Proximity labelling of catalytically inactive HOIP fused to UltraID versus free UltraID in human T cells

HOIP (RNF31) is the enzymatic core of the linear ubiquitin chain assembly complex (LUBAC), which also contains HOIL-1 (RBCK1) and SHARPIN. Human T cells expressed a catalytically inactive HOIP either fused to the biotin ligase UltraID or separated from it by a self-cleaving P2A peptide, which releases free UltraID as a control. Proteins near the ligase were biotinylated, pulled down with streptavidin and identified by mass spectrometry.

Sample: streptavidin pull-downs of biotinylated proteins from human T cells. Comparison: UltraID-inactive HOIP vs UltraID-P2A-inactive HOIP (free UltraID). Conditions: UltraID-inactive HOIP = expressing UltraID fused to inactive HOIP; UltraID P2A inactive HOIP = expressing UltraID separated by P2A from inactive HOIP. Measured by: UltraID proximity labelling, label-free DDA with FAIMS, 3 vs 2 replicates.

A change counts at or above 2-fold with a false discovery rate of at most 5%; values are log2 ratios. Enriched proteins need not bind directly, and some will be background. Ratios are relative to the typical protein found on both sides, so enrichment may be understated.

Of 244 proteins tested, 2 were enriched.

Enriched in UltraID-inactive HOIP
RNF31 (E3 ubiquitin-protein ligase RNF31) [Q96EP0]: +7.6, 3/3 agree; RBCK1 (RanBP-type and C3HC4-type zinc finger-containing protein 1) [Q9BYM8]: +6.8, 3/3 agree.

Besides the HOIP bait, HOIL-1 (RBCK1) is strongly enriched next to the fusion. HOIL-1 is a core LUBAC subunit that binds HOIP directly, so its labelling shows that the tagged inactive enzyme still assembles into the complex.